## APE1 – Predicted protein in Chlamydomonas reinhardtii [CHLRE_16g665250v5]

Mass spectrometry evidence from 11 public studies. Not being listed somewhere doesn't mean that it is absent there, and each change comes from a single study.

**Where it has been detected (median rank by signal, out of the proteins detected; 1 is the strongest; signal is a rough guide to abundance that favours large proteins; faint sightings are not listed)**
cultured cells [#680 of 1900 (9 studies, middle half 640 to 810)]

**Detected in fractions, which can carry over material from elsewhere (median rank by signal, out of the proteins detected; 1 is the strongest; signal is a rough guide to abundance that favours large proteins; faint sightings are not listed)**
chloroplasts, thylakoid membranes [#93 of 380 (1 study)]
cultured cells, thylakoid membranes [#250 of 1300 (1 study)]